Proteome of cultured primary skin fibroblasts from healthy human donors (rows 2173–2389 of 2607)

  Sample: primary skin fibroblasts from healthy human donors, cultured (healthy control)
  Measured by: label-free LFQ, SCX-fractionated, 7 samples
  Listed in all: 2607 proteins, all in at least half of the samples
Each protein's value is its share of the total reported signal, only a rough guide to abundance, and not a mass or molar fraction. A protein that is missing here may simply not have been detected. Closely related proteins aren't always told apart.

| gene name | name | amount (ppm) |
| --- | --- | --- |
| LYAR | Cell growth-regulating nucleolar protein | 28 |
| CAMK1 | Calcium/calmodulin-dependent protein kinase type 1 | 28 |
| YME1L1 | ATP-dependent zinc metalloprotease YME1L1 | 27 |
| TRAPPC11 | Trafficking protein particle complex subunit 11 | 27 |
| SSH3 | Protein phosphatase Slingshot homolog 3 | 27 |
| UGGT2 | UDP-glucose:glycoprotein glucosyltransferase 2 | 27 |
| PDHX | Pyruvate dehydrogenase protein X component, mitochondrial | 27 |
| MME | Neprilysin | 27 |
| GNE | Bifunctional UDP-N-acetylglucosamine 2-epimerase/N-acetylmannosamine kinase | 27 |
| CPNE2 | Copine-2 | 27 |
| MALT1 | Mucosa-associated lymphoid tissue lymphoma translocation protein 1 | 27 |
| GET4 | Golgi to ER traffic protein 4 homolog | 27 |
| RANBP2 | E3 SUMO-protein ligase RanBP2 | 27 |
| EPM2AIP1 | EPM2A-interacting protein 1 | 27 |
| DPP8 | Dipeptidyl peptidase 8 | 27 |
| KIF1C | Kinesin-like protein KIF1C | 27 |
| ACY1 | Aminoacylase-1 | 27 |
| POLDIP2 | Polymerase delta-interacting protein 2 | 27 |
| FILIP1L | Filamin A-interacting protein 1-like | 27 |
| TBC1D4 | TBC1 domain family member 4 | 27 |
| TRMT6 | tRNA (adenine(58)-N(1))-methyltransferase non-catalytic subunit TRM6 | 27 |
| PTPA | Serine/threonine-protein phosphatase 2A activator | 27 |
| RILPL1 | RILP-like protein 1 | 27 |
| HEATR6 | HEAT repeat-containing protein 6 | 27 |
| MTR | Methionine synthase | 27 |
| RPTOR | Regulatory-associated protein of mTOR | 27 |
| RETREG3 | Reticulophagy regulator 3 | 27 |
| TM9SF1 | Transmembrane 9 superfamily member 1 | 27 |
| CERT1 | Ceramide transfer protein | 27 |
| UBXN6 | UBX domain-containing protein 6 | 27 |
| PHLDB2 | Pleckstrin homology-like domain family B member 2 | 27 |
| TACC1 | Transforming acidic coiled-coil-containing protein 1 | 27 |
| TBC1D17 | TBC1 domain family member 17 | 26 |
| PCCA | Propionyl-CoA carboxylase alpha chain, mitochondrial | 26 |
| CDK4 | Cyclin-dependent kinase 4 | 26 |
| PAF1 | RNA polymerase II-associated factor 1 homolog | 26 |
| SNF8 | Vacuolar-sorting protein SNF8 | 26 |
| XPO5 | Exportin-5 | 26 |
| PPOX | Protoporphyrinogen oxidase | 26 |
| COG2 | Conserved oligomeric Golgi complex subunit 2 | 26 |
| ATP6AP2 | Renin receptor | 26 |
| PPP1R9B | Neurabin-2 | 26 |
| STAM2 | Signal transducing adapter molecule 2 | 26 |
| AK2 | Adenylate kinase 2, mitochondrial | 26 |
| WBP11 | WW domain-binding protein 11 | 26 |
| PPIL3 | Peptidyl-prolyl cis-trans isomerase-like 3 | 26 |
| TENT5A | Terminal nucleotidyltransferase 5A | 26 |
| PLEKHF1 | Pleckstrin homology domain-containing family F member 1 | 26 |
| RIPOR1 | Rho family-interacting cell polarization regulator 1 | 26 |
| ARHGEF7 | Rho guanine nucleotide exchange factor 7 | 26 |
| ROBO1 | Roundabout homolog 1 | 26 |
| NUP37 | Nucleoporin Nup37 | 26 |
| ABCD1 | ATP-binding cassette sub-family D member 1 | 25 |
| NUP153 | Nuclear pore complex protein Nup153 | 25 |
| PREPL | Prolyl endopeptidase-like | 25 |
| TTC28 | Tetratricopeptide repeat protein 28 | 25 |
| PALS1 | Protein PALS1 | 25 |
| ANAPC1 | Anaphase-promoting complex subunit 1 | 25 |
| PEX14 | Peroxisomal membrane protein PEX14 | 25 |
| ETFDH | Electron transfer flavoprotein-ubiquinone oxidoreductase, mitochondrial | 25 |
| JAK1 | Tyrosine-protein kinase JAK1 | 25 |
| TUBGCP2 | Gamma-tubulin complex component 2 | 25 |
| SYNRG | Synergin gamma | 25 |
| ATP11C | Phospholipid-transporting ATPase IG | 25 |
| CUL5 | Cullin-5 | 25 |
| ACOX3 | Peroxisomal acyl-coenzyme A oxidase 3 | 25 |
| RPRD1B | Regulation of nuclear pre-mRNA domain-containing protein 1B | 25 |
| SART1 | U4/U6.U5 tri-snRNP-associated protein 1 | 25 |
| AGPAT3 | 1-acyl-sn-glycerol-3-phosphate acyltransferase gamma | 25 |
| FBLN2 | Fibulin-2 | 25 |
| HABP4 | Intracellular hyaluronan-binding protein 4 | 25 |
| UAP1L1 | UDP-N-acetylhexosamine pyrophosphorylase-like protein 1 | 25 |
| CASP7 | Caspase-7 | 24 |
| SAMD9 | Sterile alpha motif domain-containing protein 9 | 24 |
| TIA1 | Cytotoxic granule associated RNA binding protein TIA1 | 24 |
| PPM1B | Protein phosphatase 1B | 24 |
| VPS33B | Vacuolar protein sorting-associated protein 33B | 24 |
| TBK1 | Serine/threonine-protein kinase TBK1 | 24 |
| ACOX1 | Peroxisomal acyl-coenzyme A oxidase 1 | 24 |
| PRPSAP2 | Phosphoribosyl pyrophosphate synthase-associated protein 2 | 24 |
| FNDC3A | Fibronectin type-III domain-containing protein 3A | 24 |
| CCDC93 | Coiled-coil domain-containing protein 93 | 24 |
| SMTN | Smoothelin | 24 |
| CYP20A1 | Cytochrome P450 20A1 | 24 |
| NF1 | Neurofibromin | 24 |
| BTAF1 | TATA-binding protein-associated factor 172 | 24 |
| ATE1 | Arginyl-tRNA--protein transferase 1 | 24 |
| MICAL3 | [F-actin]-monooxygenase MICAL3 | 24 |
| ZNFX1 | NFX1-type zinc finger-containing protein 1 | 24 |
| FAM8A1 | Protein FAM8A1 | 24 |
| TCEAL3/TCEAL5 | Transcription elongation factor A protein-like 3 | 24 |
| CDK1 | Cyclin-dependent kinase 1 | 24 |
| POGLUT1 | Protein O-glucosyltransferase 1 | 24 |
| PEX19 | Peroxisomal biogenesis factor 19 | 24 |
| CC2D1B | Coiled-coil and C2 domain-containing protein 1B | 24 |
| STK25 | Serine/threonine-protein kinase 25 | 24 |
| DLGAP4 | Disks large-associated protein 4 | 24 |
| SLC8A1 | Sodium/calcium exchanger 1 | 23 |
| FNTB | Protein farnesyltransferase subunit beta | 23 |
| PRPF31 | U4/U6 small nuclear ribonucleoprotein Prp31 | 23 |
| CSNK2A2 | Casein kinase II subunit alpha' | 23 |
| FMN2 | Formin-2 | 23 |
| TFE3 | Transcription factor E3 | 23 |
| KIF3B | Kinesin-like protein KIF3B | 23 |
| BRCC3 | Lys-63-specific deubiquitinase BRCC36 | 23 |
| ARHGAP21 | Rho GTPase-activating protein 21 | 23 |
| CEP43 | Centrosomal protein 43 | 23 |
| AGAP3 | Arf-GAP with GTPase, ANK repeat and PH domain-containing protein 3 | 23 |
| MAP3K7 | Mitogen-activated protein kinase kinase kinase 7 | 23 |
| SRR | Serine racemase | 23 |
| AFDN | Afadin | 23 |
| HMGCS1 | Hydroxymethylglutaryl-CoA synthase, cytoplasmic | 23 |
| SCLY | Selenocysteine lyase | 23 |
| FAM20B | Glycosaminoglycan xylosylkinase | 23 |
| MSH6 | DNA mismatch repair protein Msh6 | 23 |
| SPTLC2 | Serine palmitoyltransferase 2 | 23 |
| SNX16 | Sorting nexin-16 | 23 |
| UBTF | Nucleolar transcription factor 1 | 23 |
| ARHGAP12 | Rho GTPase-activating protein 12 | 23 |
| SOWAHC | Ankyrin repeat domain-containing protein SOWAHC | 23 |
| AGO2 | Protein argonaute-2 | 23 |
| ARFIP2 | Arfaptin-2 | 23 |
| CDH13 | Cadherin-13 | 22 |
| VPS11 | Vacuolar protein sorting-associated protein 11 homolog | 22 |
| TIMMDC1 | Complex I assembly factor TIMMDC1, mitochondrial | 22 |
| GCC1 | GRIP and coiled-coil domain-containing protein 1 | 22 |
| TRIM32 | E3 ubiquitin-protein ligase TRIM32 | 22 |
| SRSF10/SRSF12 | Serine/arginine-rich splicing factor 10 | 22 |
| PCDH18 | Protocadherin-18 | 22 |
| PSPC1 | Paraspeckle component 1 | 22 |
| KCTD9 | BTB/POZ domain-containing protein KCTD9 | 22 |
| MRTFB | Myocardin-related transcription factor B | 22 |
| PAK4 | Serine/threonine-protein kinase PAK 4 | 22 |
| GOLGA1 | Golgin subfamily A member 1 | 22 |
| COMMD3 | COMM domain-containing protein 3 | 22 |
| STX18 | Syntaxin-18 | 22 |
| ANKHD1 | Ankyrin repeat and KH domain-containing protein 1 | 22 |
| COMMD9 | COMM domain-containing protein 9 | 22 |
| DNAJC3 | DnaJ homolog subfamily C member 3 | 22 |
| WDR55 | WD repeat-containing protein 55 | 22 |
| MYO5A | Unconventional myosin-Va | 22 |
| RARS2 | Probable arginine--tRNA ligase, mitochondrial | 22 |
| DOCK11 | Dedicator of cytokinesis protein 11 | 22 |
| YLPM1 | YLP motif-containing protein 1 | 22 |
| SRPK2 | SRSF protein kinase 2 | 21 |
| SGSH | N-sulphoglucosamine sulphohydrolase | 21 |
| BCAS3 | BCAS3 microtubule associated cell migration factor | 21 |
| CLCN7 | H(+)/Cl(-) exchange transporter 7 | 21 |
| QSOX2 | Sulfhydryl oxidase 2 | 21 |
| ZFYVE16 | Zinc finger FYVE domain-containing protein 16 | 21 |
| EDEM3 | ER degradation-enhancing alpha-mannosidase-like protein 3 | 21 |
| KDM3B | Lysine-specific demethylase 3B | 21 |
| TRAPPC12 | Trafficking protein particle complex subunit 12 | 21 |
| SYMPK | Symplekin | 21 |
| FOCAD | Focadhesin | 21 |
| PIK3R1 | Phosphatidylinositol 3-kinase regulatory subunit alpha | 21 |
| PTRH2 | Peptidyl-tRNA hydrolase 2, mitochondrial | 21 |
| TRAPPC8 | Trafficking protein particle complex subunit 8 | 21 |
| ZC3H7B | Zinc finger CCCH domain-containing protein 7B | 21 |
| CEP41 | Centrosomal protein of 41 kDa | 21 |
| ARHGEF11 | Rho guanine nucleotide exchange factor 11 | 21 |
| MOV10 | Helicase MOV-10 | 21 |
| ATP6V1F | V-type proton ATPase subunit F | 21 |
| WASHC2C | WASH complex subunit 2C | 21 |
| PRKCI | Protein kinase C iota type | 21 |
| PPP1R12C | Protein phosphatase 1 regulatory subunit 12C | 21 |
| ERCC5 | DNA excision repair protein ERCC-5 | 21 |
| PALS2 | Protein PALS2 | 21 |
| CHUK | Inhibitor of nuclear factor kappa-B kinase subunit alpha | 21 |
| HAX1 | HCLS1-associated protein X-1 | 21 |
| NAA50 | N-alpha-acetyltransferase 50 | 20 |
| PRRC2B | Protein PRRC2B | 20 |
| IGF2BP1 | Insulin-like growth factor 2 mRNA-binding protein 1 | 20 |
| PAPOLA | Poly(A) polymerase alpha | 20 |
| SBF2 | Myotubularin-related protein 13 | 20 |
| RABGGTB | Geranylgeranyl transferase type-2 subunit beta | 20 |
| MADD | MAP kinase-activating death domain protein | 20 |
| GGT7 | Glutathione hydrolase 7 | 20 |
| ALPK2 | Alpha-protein kinase 2 | 20 |
| FAHD1 | Oxaloacetate tautomerase FAHD1, mitochondrial | 20 |
| EMILIN1 | EMILIN-1 | 20 |
| EDC3 | Enhancer of mRNA-decapping protein 3 | 20 |
| STAT5B | Signal transducer and activator of transcription 5B | 20 |
| MTX2 | Metaxin-2 | 20 |
| PDXP | Chronophin | 20 |
| RASA3 | Ras GTPase-activating protein 3 | 20 |
| FRYL | Protein furry homolog-like | 20 |
| VAV2 | Guanine nucleotide exchange factor VAV2 | 20 |
| RABGEF1 | Rab5 GDP/GTP exchange factor | 20 |
| MRPL40 | Large ribosomal subunit protein mL40 | 20 |
| DDX39B | Spliceosome RNA helicase DDX39B | 20 |
| EXOC5 | Exocyst complex component 5 | 20 |
| GNL3 | Guanine nucleotide-binding protein-like 3 | 20 |
| MRPS27 | Small ribosomal subunit protein mS27 | 20 |
| MFN2 | Mitofusin-2 | 19 |
| PLEKHA5 | Pleckstrin homology domain-containing family A member 5 | 19 |
| LZTFL1 | Leucine zipper transcription factor-like protein 1 | 19 |
| COG3 | Conserved oligomeric Golgi complex subunit 3 | 19 |
| ANKRD28 | Serine/threonine-protein phosphatase 6 regulatory ankyrin repeat subunit A | 19 |
| KLC4 | Kinesin light chain 4 | 19 |
| MTPAP | Poly(A) RNA polymerase, mitochondrial | 19 |
| ADGRA2 | Adhesion G protein-coupled receptor A2 | 19 |
| IRS1 | Insulin receptor substrate 1 | 19 |
| ATP6V0A1 | V-type proton ATPase 116 kDa subunit a 1 | 19 |
| DNAJC5 | DnaJ homolog subfamily C member 5 | 19 |
| PNO1 | RNA-binding protein PNO1 | 19 |
| PAM | Peptidyl-glycine alpha-amidating monooxygenase | 19 |
| IPO11 | Importin-11 | 19 |
| GIT1 | ARF GTPase-activating protein GIT1 | 19 |
| AFAP1 | Actin filament-associated protein 1 | 19 |
| NAA25 | N-alpha-acetyltransferase 25, NatB auxiliary subunit | 19 |
| FIP1L1 | Pre-mRNA 3'-end-processing factor FIP1 | 19 |
| MAP2K5 | Dual specificity mitogen-activated protein kinase kinase 5 | 19 |
| SMG9 | Nonsense-mediated mRNA decay factor SMG9 | 19 |
| CALCOCO1 | Calcium-binding and coiled-coil domain-containing protein 1 | 19 |
| RFC4 | Replication factor C subunit 4 | 19 |
| SMG1 | Serine/threonine-protein kinase SMG1 | 19 |